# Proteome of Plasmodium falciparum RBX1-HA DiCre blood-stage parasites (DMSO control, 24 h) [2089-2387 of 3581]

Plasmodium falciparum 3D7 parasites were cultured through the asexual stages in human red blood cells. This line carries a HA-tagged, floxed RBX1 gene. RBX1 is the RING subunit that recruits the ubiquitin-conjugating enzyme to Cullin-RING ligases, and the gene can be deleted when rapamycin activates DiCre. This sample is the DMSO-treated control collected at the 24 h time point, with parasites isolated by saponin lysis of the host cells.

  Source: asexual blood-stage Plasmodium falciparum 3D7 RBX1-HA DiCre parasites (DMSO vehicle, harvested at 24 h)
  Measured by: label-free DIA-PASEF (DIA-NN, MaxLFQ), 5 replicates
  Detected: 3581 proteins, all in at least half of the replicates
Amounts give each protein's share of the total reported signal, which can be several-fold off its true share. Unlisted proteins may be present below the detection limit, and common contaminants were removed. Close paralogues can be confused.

gene,accession,description,abundance (ppm)
PF3D7_0609400,C6KSU1,"Mitochondrial cardiolipin synthase, putative",37
PF3D7_0525200,Q8I3L3,"Structural maintenance of chromosomes protein 6, putative",37
PF3D7_0523300,Q8I3N1,"Cytochrome c oxidase subunit ApiCOX18, putative",37
SET1,C6KTD2,Putative histone-lysine N-methyltransferase 1,37
PF3D7_0911800,Q8I334,Uncharacterized protein,37
PF3D7_0919600,Q8I2V7,Dolichyl-diphosphooligosaccharide--protein glycosyltransferase 48 kDa subunit,37
PFE0100w,Q8I480,RING finger protein PFE0100w,37
PF3D7_1215100,Q8I5Q5,"SUN domain-containing protein, putative",37
PF3D7_0803100,Q8IAN1,"U3 small nucleolar RNA-associated protein 14, putative",37
PF3D7_1228400,Q8I5D4,Uncharacterized protein,37
PF3D7_1233900,Q8I583,Sentrin-specific protease 1,37
PF3D7_1021100,Q8IJJ2,Uncharacterized protein,37
PF3D7_0619200,C6KT32,Uncharacterized protein,37
PF3D7_1123100,Q8IID2,Calcium-dependent protein kinase 7,37
PF3D7_1330000.1,Q8IE26,"PITH domain-containing protein, putative",37
ZIPCO,Q8IJI1,Putative metal ion transporter ZIPCO,37
PF3D7_1432000,Q8ILE4,"Syntaxin, Qa-SNARE family",37
PF3D7_1217500,Q8I5N3,Uncharacterized protein,37
PF3D7_1104800,Q8IIV4,"Metabolite/drug transporter, putative",37
PF3D7_1477500,Q8IK60,Plasmodium RESA N-terminal domain-containing protein,36
PF3D7_1250600,Q8I4S8,Translation initiation factor eIF2B subunit beta,36
PF3D7_0627100,C6KTA7,"Ankyrin-repeat protein, putative",36
PF3D7_0716200,Q8IBT8,"PDCD2 domain-containing protein, putative",36
MAL13P1.304,Q8ID94,Uncharacterized protein MAL13P1.304,36
PF3D7_0709600,C0H4M3,"Ribonucleases P/MRP protein subunit POP1, putative",36
PF3D7_1334100,A0A5K1K8V1,Origin recognition complex subunit 1,36
PF3D7_0510400,Q8I400,"PDCD2 domain-containing protein, putative",36
PF3D7_0710800,Q8IBY2,"Protein transport protein USE1, putative",36
PF3D7_1132600,Q8II38,Pre-mRNA-splicing factor 38,36
PF3D7_1308100,Q8IEN4,"CCAAT-binding transcription factor, putative",36
PF3D7_1302500,Q8IET9,Helicase ATP-binding domain-containing protein,36
PF3D7_1457500,Q8IKQ5,Vacuolar protein sorting-associated protein 4,36
PF3D7_1453900,Q8IKT9,Uncharacterized protein,36
PF3D7_0531400,Q8I3F4,Uncharacterized protein,36
PF3D7_0707600,Q8IC13,"Mediator of RNA polymerase II transcription subunit 10, putative",36
PF3D7_1119900,Q8IIG8,"Protein transport protein SEC16, putative",36
PF3D7_0812600,Q8IAW2,"Ubiquitin-conjugating enzyme E2, putative",36
PF3D7_0806500,Q8IAQ5,"DnaJ protein, putative",36
PF3D7_0831000,Q8IBD6,Plasmodium RESA N-terminal domain-containing protein,36
PF3D7_1451000,Q8IKW6,Uncharacterized protein,36
PF3D7_0502900,Q8I472,Mitochondrial import inner membrane translocase subunit,36
PF3D7_0707200,C0H4L9,Uncharacterized protein,36
PF3D7_0509800,Q8I406,1-phosphatidylinositol 4-kinase,36
PF3D7_1463900,Q8IKJ8,"EF-hand calcium-binding domain-containing protein, putative",36
PF3D7_0503200,Q8I469,ATPase AAA-type core domain-containing protein,36
PF3D7_0624200,C6KT78,SURP motif domain-containing protein,36
PF3D7_1324200,Q8IE75,"Micro-fibrillar-associated protein, putative",35
PF3D7_1226800,Q8I5F0,ubiquitinyl hydrolase 1,35
PF3D7_0512900,Q8I3X8,AKAP-like protein,35
PF3D7_0622600,C0H4H6,"Cytochrome b-c1 complex subunit 9, putative",35
PF3D7_0608900,C6KST6,Uncharacterized protein,35
PF3D7_0922700,Q8I2S9,Pre-mRNA-splicing factor 18,35
PF3D7_1028000,Q8IJC4,"Methyltransferase, putative",35
PF3D7_0217300,O96254,AP complex subunit sigma,35
PF3D7_1117500,Q8IIJ2,Tyrosine--tRNA ligase,35
PF3D7_1245800,Q8I4X4,"Epsin-like protein, putative",35
PF3D7_0814300,Q8IAX9,"AAA family ATPase, putative",35
PF3D7_1336000,Q8IDX1,Uncharacterized protein,35
PF3D7_0215500,O96234,CID domain-containing protein,35
Q8IJM5,Q8IJM5,,35
PF3D7_0728900,C0H4P9,"RNA-binding protein, putative",35
PF3D7_0616900,C6KT10,Uncharacterized protein,34
RAB5b,Q76NM7,Ras-related protein Rab-5B,34
PF3D7_0607600,C6KSS4,"Spindle assembly abnormal protein 6, putative",34
PF3D7_1423200,Q8ILM0,Peptidyl-prolyl cis-trans isomerase,34
PF3D7_1472600,Q8IKB2,Protein disulfide-isomerase,34
PF3D7_1303000,Q8IET5,"ATP synthase-associated protein, putative",34
PF3D7_1414600,Q8I720,mRNA guanylyltransferase,34
PF3D7_0208100.1,O96168,C2 domain-containing protein,34
PF3D7_1246300,Q8I4W9,"Clathrin adaptor domain-containing protein, putative",34
PF3D7_1123800,Q8IIC5,Structural maintenance of chromosomes protein 5,34
PF3D7_1347900,A0A5K1K9A2,Uncharacterized protein,34
PF3D7_0810700,A0A143ZWS9,Uncharacterized protein,34
PF3D7_0708900,Q8IC00,"Protein SCO1, putative",34
PF3D7_1467500,Q8IKG2,"DNA/RNA-binding protein KIN17, putative",34
PF3D7_0505600,Q8I446,BCNT-C domain-containing protein,34
PF3D7_0203400,Q8I668,Microtubule-associated protein Jupiter,34
PF3D7_0821200,Q8IB46,Uncharacterized protein,34
PF3D7_0513500,Q8I3X2,"Mitochondrial import inner membrane translocase subunit TIM16, putative",34
PF3D7_0220300,Q8I654,Uncharacterized protein,34
PF3D7_1212800,Q8I5S5,"Succinate dehydrogenase [ubiquinone] iron-sulfur subunit, mitochondrial",34
PF3D7_1425200,Q8ILL1,"Enoyl-CoA hydratase, putative",34
PF3D7_1307200,Q8IEP3,"DnaJ protein, putative",34
PF3D7_0816200,Q8IAZ9,"Vacuolar protein sorting-associated protein 2, putative",34
PF3D7_0829100,C0H4Y8,"Coiled-coil domain-containing protein 124, putative",34
PF3D7_1349300,Q8IDK6,Tyrosine kinase-like protein,33
PF3D7_1314900,Q8IEG6,General transcription factor IIH subunit,33
PF3D7_1205500,Q8I5Z0,E3 ubiquitin-protein ligase CHFR,33
PF3D7_0719400,Q8IBQ8,Uncharacterized protein,33
ABCB6,Q8IDH9,ABC transporter ATM1,33
PF3D7_0907900,Q8I372,Peptide deformylase,33
PF3D7_0715200,Q8IBU8,Uncharacterized protein,33
PF3D7_0524300,Q8I3M2,Uncharacterized protein,33
PF3D7_0803400,Q8IAN4,"DNA repair and recombination protein RAD54, putative",33
PF3D7_1365400,Q8ID54,Ubiquitin-activating enzyme,33
PF3D7_1211300,Q8I5T7,DNA helicase,33
PF3D7_1411200,Q8ILY3,Rhomboid-like protease,33
PF3D7_1303800,Q8IES7,PI3K/PI4K catalytic domain-containing protein,33
PF3D7_0713400,Q8IBW3,GPCR-like receptor SR25,33
PF3D7_1332700,Q8IE01,"ATP-dependent RNA helicase DBP8, putative",33
PF3D7_1360000,A0A5K1K943,"ATP synthase-associated protein, putative",33
PF3D7_1313000,Q8IEI4,"Ubiquitin-like protein nedd8 homologue, putative",33
PF3D7_1358000,A0A5K1K9G0,"Patatin-like phospholipase, putative",33
PF3D7_1024500,Q8IJG0,Uncharacterized protein,33
PF3D7_1351200,A0A5K1K9F9,Uncharacterized protein,33
PF3D7_1402200,Q8IM67,"Cytochrome c oxidase subunit ApiCOX19, putative",33
PF3D7_0204900,O96145,"2-methoxy-6-polyprenyl-1,4-benzoquinol methylase, mitochondrial",33
PF3D7_0314400,O97259,Serine/threonine-protein phosphatase,33
PF3D7_1332400,A0A5K1K8X2,"Nucleotidyltransferase, putative",32
PF3D7_1418900,C6S3H8,ATP-dependent RNA helicase,32
PF3D7_1302600,Q8I701,Deoxyhypusine hydroxylase,32
PF3D7_1403700,Q8IM57,"Translocation associated membrane protein, putative",32
PF3D7_0813600,Q8IAX2,"Translation initiation factor SUI1, putative",32
PF3D7_1002200,Q8IK14,Tryptophan-rich antigen 3,32
PF3D7_1147900,Q8IHP2,"Peroxisome assembly protein 22, putative",32
PF3D7_0526100,Q8I3K4,Uncharacterized protein,32
PF3D7_0921000.1,Q8I2U3,"Ubiquitin-conjugating enzyme E2, putative",32
PF3D7_0529300,Q8I3H4,Apicoplast TIC22 protein,32
PF3D7_1443100,Q8IL40,Uncharacterized protein,32
YVH1,O77334,Dual specificity protein phosphatase YVH1,32
PF3D7_0818400,C0H4V7,"rRNA-processing protein FCF1, putative",32
PF3D7_1116100,C6S3F2,"Serine esterase, putative",32
PF3D7_1018600,Q8IJL6,tRNA(Phe) 7-[(3-amino-3-carboxypropyl)-4-demethylwyosine(37)-N(4)]-methyltransferase,32
PF3D7_0609800,C6KSU5,Palmitoyltransferase,32
PF3D7_1435100,Q8ILB3,"Ribonuclease H2 subunit B, putative",32
PF3D7_0214900,O96229,Rhoptry neck protein 6,32
PF3D7_1238700,A0A144A4I8,"BTB/POZ domain-containing protein, putative",32
PF3D7_1421400,A0A144A2J0,DNA-directed RNA polymerase III subunit RPC6,32
PF3D7_1466100,Q8IKH5,Serine/threonine-protein phosphatase,31
PF3D7_1310300,Q8IEL2,"Zinc finger protein, putative",31
PF3D7_1472100,Q8IKB7,Protein YIPF,31
PF3D7_0410300,Q9U0I5,"Protein phosphatase PPM1, putative",31
PF3D7_1362800,C0H5K3,Uncharacterized protein,31
PF3D7_0207000,Q7KWJ2,Merozoite surface protein 4,31
PF3D7_0301300,Q9Y013,Epoxide hydrolase 1,31
PF3D7_0319400,O97277,"Kinesin-8, putative",31
PF3D7_0815700,C0H4U7,Ubiquitin,31
PF3D7_1344300,C0H5H1,"Zinc finger protein, putative",31
PF14_0570,Q8IKN4,NAD(P)H-hydrate epimerase,31
PF3D7_0930500,Q8I2K9,diacylglycerol kinase (ATP),31
PF3D7_0720100,Q8IBQ1,"Pre-rRNA-processing protein ESF2, putative",31
PF3D7_1333200,Q8IDZ6,Ubiquitin-activating enzyme,31
PF3D7_0717300,C0H4N3,"Transcription initiation factor IIE subunit alpha, putative",31
PF3D7_1458800,Q8IKP3,"DNA-directed RNA polymerase III subunit RPC5, putative",31
PF3D7_0520100,C0H4F2,"Protein phosphatase PPM9, putative",31
PF3D7_0526800,Q8I3J7,Uncharacterized protein,31
PF3D7_1143800,Q8IHS7,"Oocyst capsule protein Cap93, putative",31
PF3D7_0320000,C0H480,Protein phosphatase inhibitor 2,31
PF3D7_0711400,Q8IBX6,"Histone deacetylase complex subunit SAP18, putative",31
PF3D7_1419600,Q8ILQ4,Uncharacterized protein,31
PF3D7_1443700,Q8IL34,"Dephospho-CoA kinase, putative",31
PF3D7_0405800,Q8I1X0,Uncharacterized protein,31
PF3D7_0321600,O97290,"ATP-dependent RNA helicase DDX42, putative",31
PF3D7_1118000,Q8III8,Uncharacterized protein,31
PF3D7_0803600.1,A0A146M1U1,GRAM domain-containing protein,31
PF3D7_1022800,Q8IJH7,"4-hydroxy-3-methylbut-2-en-1-yl diphosphate synthase (ferredoxin), chloroplastic",31
PF3D7_1237400,Q8I549,"Hydrolase, putative",31
PF3D7_1337100,Q8IDW1,Cyclin-dependent kinase 2 homolog,31
PF3D7_0729000,C0H4Q0,Signal recognition particle subunit SRP9,30
PF3D7_1469800,Q8IKD9,Uncharacterized protein,30
PF3D7_1362000,A0A5K1K922,"Cytochrome c oxidase subunit ApiCOX24, putative",30
PF3D7_0207800,O96165,Serine repeat antigen 3,30
PF3D7_1401300,Q8IM75,Epoxide hydrolase 2,30
PF3D7_1365800,A0A5K1K961,Uncharacterized protein,30
PF3D7_0604300,C6KSP1,Uncharacterized protein,30
PF3D7_1304200.1,A0A143ZWJ6,Magnesium transporter,30
PF3D7_1324100,Q8IE76,Uncharacterized protein,30
PF3D7_0405500,Q8I1X4,Uncharacterized protein,30
PF3D7_1003300,Q8IK04,"N-terminal acetyltransferase A complex catalytic subunit ARD1, putative",30
PF3D7_0406500,C0H491,"NYN domain-containing protein, putative",30
PF3D7_0930800,C0H577,Uncharacterized protein,30
PF3D7_0915900,Q8I2Z3,Uncharacterized protein,30
PF3D7_0611000,C6KSV5,"SNARE associated Golgi protein, putative",30
PF3D7_0409200,Q9U0J4,DDB1- and CUL4-associated factor 13,30
PF3D7_1107500,Q8IIS7,"Prefoldin, putative",30
PF3D7_0816100,Q8IAZ8,"Phosphopantothenoylcysteine decarboxylase, putative",30
PF3D7_0703700,Q8IC33,Uncharacterized protein,30
PF3D7_0611600,C6KSW1,Basal complex transmembrane protein 1,30
SufD,Q8IIW9,Iron-sulfur cluster assembly protein SufD,30
PF3D7_0410400,Q9U0I4,Exosome complex component RRP4,30
PF3D7_1035900,Q8IJ49,PUM-HD domain-containing protein,30
PF3D7_1440500,Q8IL65,"Allantoicase, putative",30
GPI8,Q8II76,GPI-anchor transamidase,30
PF3D7_1143000,C6S3G2,"Alpha/beta hydrolase, putative",30
PF3D7_0310200,O77336,"Phd finger protein, putative",30
PF3D7_0703000,Q8IC40,Uncharacterized protein,30
PF3D7_0919800,Q8I2V5,Oxidation resistance protein 1,30
PF3D7_1111700,Q8IIP6,Uncharacterized protein,30
PF3D7_1430300,Q8ILG1,diphosphoinositol-pentakisphosphate 1-kinase,30
FVRT1,Q8I3M7,Divalent metal transporter 1,30
PF3D7_0626200,C6KT98,Uncharacterized protein,29
PF3D7_1420200,Q8ILP8,"Myosin-specific chaperone UNC, putative",29
PF3D7_1009900,Q8IJU6,"Heptatricopeptide repeat-containing protein, putative",29
PF3D7_1364300,A0A5K1K9B8,RNA helicase,29
PF3D7_1315500,Q8IEF9,Uncharacterized protein,29
PF3D7_1415500,A0A144A1F5,Uncharacterized protein,29
PF3D7_0913700,Q8I315,Uncharacterized protein,29
PF3D7_0322400,C0H485,Regulator of initiation factor 2 (eIF2),29
PF3D7_0725000,Q8IBK1,Exonuclease 1,29
PF3D7_0106000,B9ZSI3,BRCT domain-containing protein,29
PF3D7_1228300,Q8I5D5,non-specific serine/threonine protein kinase,29
PF3D7_1352000,A0A5K1K8H4,"GTP-binding protein, putative",29
PF3D7_0915600,Q8I2Z6,Uncharacterized protein,29
PF3D7_1368800,Q8ID22,"DNA repair endonuclease XPF, putative",29
PF3D7_1405400,Q8IM40,"DNA mismatch repair protein, putative",29
PF3D7_1338500,A0A5K1K989,Uncharacterized protein,29
PF3D7_1252600,Q8I4R0,"Esterase, putative",29
PF3D7_0209100,O96176,"Patatin-like phospholipase, putative",29
PF3D7_0802800,Q8IAM8,Serine/threonine-protein phosphatase,29
PF3D7_1128500,Q8II78,"Fe-S cluster assembly protein, putative",29
PF3D7_1359200,Q8IDB5,"High mobility group protein B4, putative",29
PF3D7_0918600,Q8I2W7,DNA 3'-5' helicase,29
PF3D7_0210300,O96186,"Monocarboxylate transporter, putative",29
PF3D7_0307400,O97252,ATP-dependent Clp protease proteolytic subunit,29
PF3D7_1428900,Q8ILH5,Uncharacterized protein,29
PF3D7_1477300,Q8IK62,Uncharacterized protein,29
PF3D7_1200500,Q8I0E0,Rifin,29
PF3D7_0720000,Q8IBQ2,"Exosome complex component CSL4, putative",29
PF3D7_0926100,Q8I2P8,"Protein kinase, putative",29
PF3D7_0703200,Q8IC38,Uncharacterized protein,29
PF3D7_1405500,Q8IM39,"COBW domain-containing protein 1, putative",29
PF3D7_0919900,Q8I2V4,Regulator of chromosome condensation-PP1-interacting protein,29
PF3D7_1021200,Q8IJJ1,Uncharacterized protein,29
PF3D7_1235200,Q8I570,H(+)-exporting diphosphatase,29
PF3D7_0731500,Q8IBE8,Erythrocyte binding antigen-175,29
PF3D7_0321800,O97292,"WD repeat-containing protein, putative",29
PF3D7_1130600,Q8II58,tRNA:m(4)X modification enzyme TRM13,29
PF3D7_1122200,Q8IIE4,"JmjC domain-containing protein, putative",29
PF3D7_0615700,C6KSZ8,"RNA and export factor binding protein, putative",29
PF3D7_0906910,Q8I381,"Tubulin-specific chaperone, putative",29
PF3D7_1114100.2,A0A143ZYK6,Rhomboid-like protease,29
PF3D7_1433100,Q8ILD2,"HID1 domain-containing protein, putative",28
PF3D7_1312800,Q8IEJ4,Uncharacterized protein,28
PF3D7_1478100,Q8IK54,Uncharacterized protein,28
PF3D7_1458900,Q8IKP2,Golgi apparatus membrane protein TVP23 homolog,28
PF3D7_0407900,Q9U0K7,"AAA family ATPase, putative",28
PF3D7_0918200.1,C0H543,Large ribosomal subunit protein uL3c,28
PF3D7_1302900,Q8IET6,Uncharacterized protein,28
PF3D7_1250200,Q8I4T2,"CSC1-like protein, putative",28
PF3D7_1134500,Q8II19,GPI inositol-deacylase,28
PF3D7_1014400,Q8IJQ1,Cyclin-dependent kinase 2 homolog,28
PF3D7_0802600,C0H4R1,Adenylyl cyclase beta,28
PF3D7_0103300,B9ZSI0,RING-type domain-containing protein,28
PF3D7_1251200,Q8I4S2,Coronin,28
K1,Q8I5E6,Potassium channel K1,28
PF3D7_0600300,C6KSK9,Rifin,28
PF3D7_0320600,Q9NFA1,Uncharacterized protein,28
PF3D7_1024200,Q8IJG3,"RNA-binding protein, putative",28
PF3D7_1410900,Q8ILY6,"Ribosome maturation protein SBDS, putative",28
PF3D7_0922800,C0H552,Uncharacterized protein,28
PF3D7_1411100.1,Q8ILY4,Uncharacterized protein,28
PF3D7_1230900,A0A144A2N6,non-specific serine/threonine protein kinase,28
PF3D7_0910200,Q8I350,Uncharacterized protein,28
PF3D7_1232600,Q8I596,Uncharacterized protein,28
PF3D7_0418300,Q8I1Q4,Uncharacterized protein,28
PF3D7_1467600,A0A144A2Q6,Uncharacterized protein,28
PF3D7_0703100,Q8IC39,"Cytosolic iron-sulfur assembly component 2, putative",28
PF3D7_1402000,Q8IM69,Exopolyphosphatase,28
PF07_0086,Q8IBP1,Uncharacterized membrane protein,28
PF3D7_0928500,Q8I2M4,Ribosomal RNA-processing protein 14/surfeit locus protein 6 C-terminal domain-containing protein,28
PF3D7_0809200,Q8IAS8,histone acetyltransferase,28
PF3D7_0304900,Q9NLB6,Uncharacterized protein,28
PF3D7_0903000,Q8I3B8,Transmembrane protein,28
PF3D7_0715500,Q8IBU5,"ATP synthase subunit epsilon, mitochondrial, putative",28
PF3D7_1025100,Q8IJF3,glutamine--fructose-6-phosphate transaminase (isomerizing),28
PF3D7_1104300,Q8IIV9,Uncharacterized protein,27
PF3D7_0725100,Q8IBK0,Uncharacterized protein,27
PF3D7_0321900,C0H483,Cyclic amine resistance locus protein,27
PF3D7_0925800,Q8I2Q1,"Armadillo repeat protein, putative",27
PF3D7_1452500,Q8IKV1,"Syntaxin-6, putative",27
PF3D7_1412900.1,Q8ILW5,"Ubiquitin-conjugating enzyme E2, putative",27
PF3D7_1205100,Q8I5Z4,O-phosphoseryl-tRNA(Sec) selenium transferase,27
PF3D7_0924200,Q8I2R5,"Heptatricopeptide repeat-containing protein, putative",27
PF3D7_1223300,Q8I0X3,DNA topoisomerase (ATP-hydrolyzing),27
PF3D7_1208500,Q8I5W3,Uncharacterized protein,27
PF3D7_0216600,O96245,MtN3-like protein,27
PF3D7_1033500,Q8IJ73,"WD repeat-containing protein 70, putative",27
PF3D7_0616000,C6KT01,pyridoxal kinase,27
PF3D7_0716500,C0H4M9,Amine oxidase domain-containing protein,27
PF3D7_0104100,Q8I299,Putative iron transporter,27
PF3D7_1253000,Q8I4Q6,Gametocyte erythrocyte cytosolic protein,27
PF3D7_1133600,Q8II29,Uncharacterized protein,27
PF3D7_1348500,Q8IDL4,"TBC domain protein, putative",27
PF3D7_0423200,Q8IFN4,"BSD-domain protein, putative",27
PF3D7_0820900,Q8IB43,Uncharacterized protein,27
PF3D7_1139200,Q8IHX3,"VPS9 domain-containing protein, putative",27
PF3D7_0315800,O97273,"Zinc finger protein, putative",27
PF3D7_0503900,Q8I462,Phytanoyl-CoA dioxygenase,27
PF3D7_0704100,C0H4K4,Basal complex transmembrane protein 2,27
PF3D7_1346200,A0A5K1K8D5,"Nuclear import protein MOG1, putative",27
PF3D7_1116600,Q8IIK0,dolichyl-diphosphooligosaccharide--protein glycotransferase,27
PF3D7_1311700,Q8I6T6,"Cytochrome c, putative",27
PF3D7_0310900,O77357,Uncharacterized protein,27
PF3D7_0525400,Q8I3L1,7-helix-1 protein,27
PF3D7_1452100,Q8IKV5,Leucine-rich repeat protein,27
PF3D7_0512300,Q8I3Y3,CDK-activating kinase assembly factor MAT1,27
PF3D7_0730800.1,Q8IBF3,Uncharacterized protein,27
PF3D7_1121000,Q8IIF7,Palmitoyltransferase,27
PF3D7_0414900,C0H4A5,Armadillo-domain containing rhoptry protein,27